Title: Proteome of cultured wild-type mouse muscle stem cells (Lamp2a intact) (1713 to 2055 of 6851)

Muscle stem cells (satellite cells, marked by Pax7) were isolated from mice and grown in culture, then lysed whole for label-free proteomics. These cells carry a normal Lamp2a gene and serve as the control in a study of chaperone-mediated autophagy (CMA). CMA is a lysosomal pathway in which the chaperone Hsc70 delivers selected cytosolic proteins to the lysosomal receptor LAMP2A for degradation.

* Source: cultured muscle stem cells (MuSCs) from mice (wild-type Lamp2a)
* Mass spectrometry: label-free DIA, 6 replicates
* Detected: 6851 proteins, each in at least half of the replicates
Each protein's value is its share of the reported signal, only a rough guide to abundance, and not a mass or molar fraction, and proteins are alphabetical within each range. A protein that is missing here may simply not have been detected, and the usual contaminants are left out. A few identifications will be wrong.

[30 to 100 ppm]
* Abcb7 – Iron-sulfur clusters transporter ABCB7, mitochondrial
* Abcd3 – ATP-binding cassette sub-family D member 3
* Abi1 – Abl interactor 1
* Abracl – Costars family protein ABRACL
* Acaa2 – 3-ketoacyl-CoA thiolase, mitochondrial
* Acaca – Acetyl-CoA carboxylase 1
* Acad11 – Acyl-CoA dehydrogenase family member 11
* Acad8 – Isobutyryl-CoA dehydrogenase, mitochondrial
* Acap2 – Arf-GAP with coiled-coil, ANK repeat and PH domain-containing protein 2
* Acat2 – Acetyl-CoA acetyltransferase, cytosolic
* Actbl2 – Beta-actin-like protein 2
* Adissp – Adipose-secreted signaling protein
* Agk – Acylglycerol kinase, mitochondrial
* Ago3 – Protein argonaute-3
* Ahsa2 – Activator of 90 kDa heat shock protein ATPase homolog 2
* Aimp2 – Aminoacyl tRNA synthase complex-interacting multifunctional protein 2
* Akt1s1 – Proline-rich AKT1 substrate 1
* Ampd2 – AMP deaminase 2
* Ankrd17 – Ankyrin repeat domain-containing protein 17
* Ap1g1 – AP-1 complex subunit gamma-1
* Apoo – MICOS complex subunit Mic26
* Aqr – RNA helicase aquarius
* Arhgef1 – Rho guanine nucleotide exchange factor 1
* Arhgef12 – Rho guanine nucleotide exchange factor 12
* Arhgef7 – Rho guanine nucleotide exchange factor 7
* Arl1 – ADP-ribosylation factor-like protein 1
* Atm – Serine-protein kinase ATM
* Atp5f1e – ATP synthase F(1) complex subunit epsilon, mitochondrial
* Atp5mj – ATP synthase F(0) complex subunit j, mitochondrial
* Atp5mk – ATP synthase F(0) complex subunit k, mitochondrial
* Avl9 – Late secretory pathway protein AVL9 homolog
* Axl – Tyrosine-protein kinase receptor UFO
* Bacc1 – BPTF-associated chromatin complex component 1
* Baz1b – Tyrosine-protein kinase BAZ1B
* Bcap31 – B-cell receptor-associated protein 31
* Bcar1 – Breast cancer anti-estrogen resistance protein 1
* Birc6 – Dual E2 ubiquitin-conjugating enzyme/E3 ubiquitin-protein ligase BIRC6
* Bles03 – UPF0696 protein C11orf68 homolog
* Blmh – Bleomycin hydrolase
* Borcs5 – BLOC-1-related complex subunit 5
* Bpnt1 – 3'(2'),5'-bisphosphate nucleotidase 1
* Bysl – Bystin
* Camk2d – Calcium/calmodulin-dependent protein kinase type II subunit delta
* Carm1 – Histone-arginine methyltransferase CARM1
* Cbx4 – E3 SUMO-protein ligase CBX4
* Ccdc86 – Coiled-coil domain-containing protein 86
* Cd2ap – CD2-associated protein
* Cdc16 – Cell division cycle protein 16 homolog
* Cdc34 – Ubiquitin-conjugating enzyme E2 R1
* Cdc42ep1 – Cdc42 effector protein 1
* Cdh13 – Cadherin-13
* Cdon – Cell adhesion molecule-related/down-regulated by oncogenes
* Champ1 – Chromosome alignment-maintaining phosphoprotein 1
* Chrna1 – Acetylcholine receptor subunit alpha
* Chrng – Acetylcholine receptor subunit gamma
* Ckap2 – Cytoskeleton-associated protein 2
* Clns1a – Methylosome subunit pICln
* Cnpy2 – Protein canopy homolog 2
* Coasy – Bifunctional coenzyme A synthase
* Cog6 – Conserved oligomeric Golgi complex subunit 6
* Col5a1 – Collagen alpha-1(V) chain
* Comt – Catechol O-methyltransferase
* Cope – Coatomer subunit epsilon
* Cops3 – COP9 signalosome complex subunit 3
* Cpq – Carboxypeptidase Q
* Cpsf2 – Cleavage and polyadenylation specificity factor subunit 2
* Crbn – Protein cereblon
* Csnk1d/Csnk1e – Casein kinase I isoform delta
* Csnk2a2 – Casein kinase II subunit alpha'
* Ctbp1 – C-terminal-binding protein 1
* Ctbp2 – C-terminal-binding protein 2
* Ctnnbl1 – Beta-catenin-like protein 1
* Cul3 – Cullin-3
* Cul5 – Cullin-5
* Cwc15 – Spliceosome-associated protein CWC15 homolog
* Cwc22 – Pre-mRNA-splicing factor CWC22 homolog
* Cyb5b – Cytochrome b5 type B
* Cyb5r1 – NADH-cytochrome b5 reductase 1
* Cyfip1 – Cytoplasmic FMR1-interacting protein 1
* Cyfip2/Cyfip1 – Cytoplasmic FMR1-interacting protein 2
* Dbnl – Drebrin-like protein
* Dcaf1 – DDB1- and CUL4-associated factor 1
* Dcaf13 – DDB1- and CUL4-associated factor 13
* Ddx18 – ATP-dependent RNA helicase DDX18
* Ddx24 – ATP-dependent RNA helicase DDX24
* Dennd2b – DENN domain-containing protein 2B
* Deptor – DEP domain-containing mTOR-interacting protein
* Dhx36 – ATP-dependent DNA/RNA helicase DHX36
* Dmd – Dystrophin
* Dnaja3 – DnaJ homolog subfamily A member 3, mitochondrial
* Dnajb1 – DnaJ homolog subfamily B member 1
* Dnajc7 – DnaJ homolog subfamily C member 7
* Dock1 – Dedicator of cytokinesis protein 1
* Dpm1 – Dolichol-phosphate mannosyltransferase subunit 1
* Drap1 – Dr1-associated corepressor
* Dynll1/Dynll2 – Dynein light chain 1, cytoplasmic
* Dysf – Dysferlin
* Ehbp1l1 – EH domain-binding protein 1-like protein 1
* Ehd2 – EH domain-containing protein 2
* Eif4e2 – Eukaryotic translation initiation factor 4E type 2
* Eif4g3 – Eukaryotic translation initiation factor 4 gamma 3
* Elac2 – Zinc phosphodiesterase ELAC protein 2
* Elp1 – Elongator complex protein 1
* ENSEMBL:ENSBTAP00000016046
* ENSEMBL:ENSBTAP00000024466
* ENSEMBL:ENSBTAP00000032840
* Epb41l3 – Band 4.1-like protein 3
* Erc1 – ELKS/Rab6-interacting/CAST family member 1
* Erp44 – Endoplasmic reticulum resident protein 44
* Esyt2 – Extended synaptotagmin-2
* Fads3 – Fatty acid desaturase 3
* Fkbp8 – Peptidyl-prolyl cis-trans isomerase FKBP8
* Fto – Alpha-ketoglutarate-dependent dioxygenase FTO
* Galnt1 – Polypeptide N-acetylgalactosaminyltransferase 1
* Gclc – Glutamate--cysteine ligase catalytic subunit
* Get4 – Golgi to ER traffic protein 4 homolog
* Gga2 – ADP-ribosylation factor-binding protein GGA2
* Glb1 – Beta-galactosidase
* Gls – Glutaminase kidney isoform, mitochondrial
* Gna11 – Guanine nucleotide-binding protein subunit alpha-11
* Gnaq – Guanine nucleotide-binding protein G(q) subunit alpha
* Gnas – Guanine nucleotide-binding protein G(s) subunit alpha isoforms short
* Gpc4 – Glypican-4
* Gsk3b – Glycogen synthase kinase-3 beta
* Gstm5 – Glutathione S-transferase Mu 5
* Gtpbp1 – GTP-binding protein 1
* Gtse1 – G2 and S phase-expressed protein 1
* H2ac21 – Histone H2A type 2-B
* Hdgfl2 – Hepatoma-derived growth factor-related protein 2
* Herc4 – Probable E3 ubiquitin-protein ligase HERC4
* Hmgn5 – High mobility group nucleosome-binding domain-containing protein 5
* Homer1 – Homer protein homolog 1
* Hpf1 – Histone PARylation factor 1
* Hsd17b8 – (3R)-3-hydroxyacyl-CoA dehydrogenase
* Hsf1 – Heat shock factor protein 1
* Ifi204 – Interferon-activable protein 204
* Ik – Protein Red
* Ints3 – Integrator complex subunit 3
* Ipo4 – Importin-4
* Iqgap2 – Ras GTPase-activating-like protein IQGAP2
* Irf2bp1 – Interferon regulatory factor 2-binding protein 1
* Islr – Immunoglobulin superfamily containing leucine-rich repeat protein
* Ivd – Isovaleryl-CoA dehydrogenase, mitochondrial
* Kctd12 – BTB/POZ domain-containing protein KCTD12
* Kgd4 – Alpha-ketoglutarate dehydrogenase component 4
* Kif11 – Kinesin-like protein KIF11
* Kpna3 – Importin subunit alpha-4
* Krr1 – KRR1 small subunit processome component homolog
* Ktn1 – Kinectin
* Lnpk – Endoplasmic reticulum junction formation protein lunapark
* Lsm12 – Protein LSM12
* Lsm14a – Protein LSM14 homolog A
* Luc7l – Putative RNA-binding protein Luc7-like 1
* Luzp1 – Leucine zipper protein 1
* Lzic – Protein LZIC
* Man2b1 – Lysosomal alpha-mannosidase
* Man2b2 – Epididymis-specific alpha-mannosidase
* Manf – Mesencephalic astrocyte-derived neurotrophic factor
* Mapre3 – Microtubule-associated protein RP/EB family member 3
* Mavs – Mitochondrial antiviral-signaling protein
* Mbd3 – Methyl-CpG-binding domain protein 3
* Mea1 – Male-enhanced antigen 1
* Memo1 – Protein MEMO1
* Mesd – LRP chaperone MESD
* Mff – Mitochondrial fission factor
* Mob4 – MOB-like protein phocein
* Mpi – Mannose-6-phosphate isomerase
* Mri1 – Methylthioribose-1-phosphate isomerase
* Mrpl19 – Large ribosomal subunit protein bL19m
* Mrpl21 – Large ribosomal subunit protein bL21m
* Mrpl22 – Large ribosomal subunit protein uL22m
* Mrpl37 – Large ribosomal subunit protein mL37
* Mrps24 – Small ribosomal subunit protein uS3m
* Mrps33 – Small ribosomal subunit protein mS33
* Mtch1 – Mitochondrial carrier homolog 1
* Mthfd2 – Bifunctional methylenetetrahydrofolate dehydrogenase/cyclohydrolase, mitochondrial
* Mtrex – Exosome RNA helicase MTR4
* Mtx1 – Metaxin-1
* Myo18a – Unconventional myosin-XVIIIa
* Myo1b – Unconventional myosin-Ib
* Myo5a – Unconventional myosin-Va
* Nacc1 – Nucleus accumbens-associated protein 1
* Ncaph – Condensin complex subunit 2
* Nceh1 – Neutral cholesterol ester hydrolase 1
* Ncstn – Nicastrin
* Ndc1 – Nucleoporin NDC1
* Ndufab1 – Acyl carrier protein, mitochondrial
* Ndufs3 – NADH dehydrogenase [ubiquinone] iron-sulfur protein 3, mitochondrial
* Ndufs7 – NADH dehydrogenase [ubiquinone] iron-sulfur protein 7, mitochondrial
* Necap1 – Adaptin ear-binding coat-associated protein 1
* Nelfe – Negative elongation factor E
* Nfkb2 – Nuclear factor NF-kappa-B p100 subunit
* Nhlrc2 – NHL repeat-containing protein 2
* Nifk – MKI67 FHA domain-interacting nucleolar phosphoprotein
* Nip7 – 60S ribosome subunit biogenesis protein NIP7 homolog
* Noc3l – Nucleolar complex protein 3 homolog
* Nop10 – H/ACA ribonucleoprotein complex subunit 3
* Nop16 – Nucleolar protein 16
* Nop9 – Nucleolar protein 9
* Nradd – Death domain-containing membrane protein NRADD
* Nras/Kras – GTPase NRas
* Nrbp1 – Nuclear receptor-binding protein
* Nt5c – 5'(3')-deoxyribonucleotidase, cytosolic type
* Nup133 – Nuclear pore complex protein Nup133
* Nup88 – Nuclear pore complex protein Nup88
* Nxf1 – Nuclear RNA export factor 1
* Osbpl9 – Oxysterol-binding protein-related protein 9
* Ostf1 – Osteoclast-stimulating factor 1
* Otud4 – OTU domain-containing protein 4
* Oxct1 – Succinyl-CoA:3-ketoacid coenzyme A transferase 1, mitochondrial
* P4ha1 – Prolyl 4-hydroxylase subunit alpha-1
* Paf1 – RNA polymerase II-associated factor 1 homolog
* Pafah1b3 – Platelet-activating factor acetylhydrolase IB subunit alpha1
* Pak3/Pak2 – Serine/threonine-protein kinase PAK 3
* Parva – Alpha-parvin
* Pbdc1 – Protein PBDC1
* Pbk – Lymphokine-activated killer T-cell-originated protein kinase
* Pbxip1 – Pre-B-cell leukemia transcription factor-interacting protein 1
* Pck2 – Phosphoenolpyruvate carboxykinase [GTP], mitochondrial
* Pcyox1 – Prenylcysteine oxidase 1
* Pgrmc2 – Membrane-associated progesterone receptor component 2
* Pigt – GPI-anchor transamidase component PIGT
* Pkig – cAMP-dependent protein kinase inhibitor gamma
* Pmpca – Mitochondrial-processing peptidase subunit alpha
* Pnn – Pinin
* Pnp – Purine nucleoside phosphorylase
* Pnpt1 – Polyribonucleotide nucleotidyltransferase 1, mitochondrial
* Pola1 – DNA polymerase alpha catalytic subunit
* Pold1 – DNA polymerase delta catalytic subunit
* Poldip3 – Polymerase delta-interacting protein 3
* Polr1c – DNA-directed RNA polymerases I and III subunit RPAC1
* Polr2a – DNA-directed RNA polymerase II subunit RPB1
* Por – NADPH--cytochrome P450 reductase
* Ppat – Amidophosphoribosyltransferase
* Ppef2 – Serine/threonine-protein phosphatase with EF-hands 2
* Ppic – Peptidyl-prolyl cis-trans isomerase C
* Ppih – Peptidyl-prolyl cis-trans isomerase H
* Ppil1 – Peptidyl-prolyl cis-trans isomerase-like 1
* Ppm1a – Protein phosphatase 1A
* Ppme1 – Protein phosphatase methylesterase 1
* Ppp1cb – Serine/threonine-protein phosphatase PP1-beta catalytic subunit
* Ppp1r14b – Protein phosphatase 1 regulatory subunit 14B
* Ppp1r7 – Protein phosphatase 1 regulatory subunit 7
* Ppp3cb – Serine/threonine-protein phosphatase 2B catalytic subunit beta isoform
* Ppp4r3a – Serine/threonine-protein phosphatase 4 regulatory subunit 3A
* Prim1 – DNA primase small subunit
* Prkacb – cAMP-dependent protein kinase catalytic subunit beta
* Prkar2a – cAMP-dependent protein kinase type II-alpha regulatory subunit
* Prp4k – Serine/threonine-protein kinase PRP4 homolog
* Prpf3 – U4/U6 small nuclear ribonucleoprotein Prp3
* Prpf38a – Pre-mRNA-splicing factor 38A
* Prrc2a – Protein PRRC2A
* Psme4 – Proteasome activator complex subunit 4
* Psph – Phosphoserine phosphatase
* Pttg1ip – Pituitary tumor-transforming gene 1 protein-interacting protein
* Pus7 – Pseudouridylate synthase 7 homolog
* Pwp2 – Periodic tryptophan protein 2 homolog
* Pycr2 – Pyrroline-5-carboxylate reductase 2
* Pym1 – Partner of Y14 and mago
* Ranbp3 – Ran-binding protein 3
* Raver1 – Ribonucleoprotein PTB-binding 1
* Rbm22 – Pre-mRNA-splicing factor RBM22
* Rbm5 – RNA-binding protein 5
* Rbms3/Rbms1 – RNA-binding motif, single-stranded-interacting protein 3
* Rcn2 – Reticulocalbin-2
* REFSEQ:XP_001252647
* Rer1 – Protein RER1
* Rexo2 – Oligoribonuclease, mitochondrial
* Rheb – GTP-binding protein Rheb
* Rida – 2-iminobutanoate/2-iminopropanoate deaminase
* Rpf2 – Ribosome production factor 2 homolog
* Rprd1b – Regulation of nuclear pre-mRNA domain-containing protein 1B
* Rras2 – Ras-related protein R-Ras2
* Rrm1 – Ribonucleoside-diphosphate reductase large subunit
* Rrp9 – U3 small nucleolar RNA-interacting protein 2
* Scp2 – Sterol carrier protein 2
* Scrib – Protein scribble homolog
* Sec11a – Signal peptidase complex catalytic subunit SEC11A
* Sec62 – Translocation protein SEC62
* Sephs1 – Selenide, water dikinase 1
* Serpinb2 – Plasminogen activator inhibitor 2, macrophage
* Sh3bgrl3 – SH3 domain-binding glutamic acid-rich-like protein 3
* Sh3gl1 – Endophilin-A2
* Slc2a1 – Solute carrier family 2, facilitated glucose transporter member 1
* Smarce1 – SWI/SNF-related matrix-associated actin-dependent regulator of chromatin subfamily E member 1
* Snip1 – Smad nuclear-interacting protein 1
* Snrpc – U1 small nuclear ribonucleoprotein C
* Snx7 – Sorting nexin-7
* Spag9 – C-Jun-amino-terminal kinase-interacting protein 4
* Srrm1 – Serine/arginine repetitive matrix protein 1
* Sugt1 – Protein SGT1 homolog
* Swi5 – DNA repair protein SWI5 homolog
* Sypl1 – Synaptophysin-like protein 1
* Sytl2 – Synaptotagmin-like protein 2
* Tbc1d15 – TBC1 domain family member 15
* Tbce – Tubulin-specific chaperone E
* Tbl3 – Transducin beta-like protein 3
* Tfam – Transcription factor A, mitochondrial
* Thoc1 – THO complex subunit 1
* Thumpd3 – tRNA (guanine(6)-N(2))-methyltransferase THUMP3
* Timm8a1 – Mitochondrial import inner membrane translocase subunit Tim8 A
* Tiprl – TIP41-like protein
* Tjap1 – Tight junction-associated protein 1
* Tln2 – Talin-2
* Tm9sf2 – Transmembrane 9 superfamily member 2
* Tm9sf4 – Transmembrane 9 superfamily member 4
* Tmco1 – Calcium load-activated calcium channel
* Tmed9 – Transmembrane emp24 domain-containing protein 9
* Tmem119 – Transmembrane protein 119
* Tpbg – Trophoblast glycoprotein
* Trnt1 – CCA tRNA nucleotidyltransferase 1, mitochondrial
* Tsn – Translin
* Tut7 – Terminal uridylyltransferase 7
* Txlna – Alpha-taxilin
* Uba6 – Ubiquitin-like modifier-activating enzyme 6
* Ube2e3 – Ubiquitin-conjugating enzyme E2 E3
* Ube2h – Ubiquitin-conjugating enzyme E2 H
* Ube2v2 – Ubiquitin-conjugating enzyme E2 variant 2
* Ube3a – Ubiquitin-protein ligase E3A
* Ube4b – Ubiquitin conjugation factor E4 B
* Ubr1 – E3 ubiquitin-protein ligase UBR1
* Ubxn4 – UBX domain-containing protein 4
* Ufc1 – Ubiquitin-fold modifier-conjugating enzyme 1
* Uhrf1 – E3 ubiquitin-protein ligase UHRF1
* Urm1 – Ubiquitin-related modifier 1
* Usp4 – Ubiquitin carboxyl-terminal hydrolase 4
* Vapb – Vesicle-associated membrane protein-associated protein B
* Vps13c – Intermembrane lipid transfer protein VPS13C
* Vrk1 – Serine/threonine-protein kinase VRK1
* Wasf2 – Actin-binding protein WASF2
* Wdr12 – Ribosome biogenesis protein WDR12
* Wdr18 – WD repeat-containing protein 18
* Wdr26 – WD repeat-containing protein 26
* Wdr55 – WD repeat-containing protein 55
* Wdr74 – WD repeat-containing protein 74
* Wdr82 – WD repeat-containing protein 82
* Ythdf1 – YTH domain-containing family protein 1
* Yy1 – Transcriptional repressor protein YY1
* Zc2hc1a – Zinc finger C2HC domain-containing protein 1A
* Zc3h4 – Zinc finger CCCH domain-containing protein 4
* Zcchc8 – Zinc finger CCHC domain-containing protein 8
* Zranb2 – Zinc finger Ran-binding domain-containing protein 2
* Zzef1 – Zinc finger ZZ-type and EF-hand domain-containing protein 1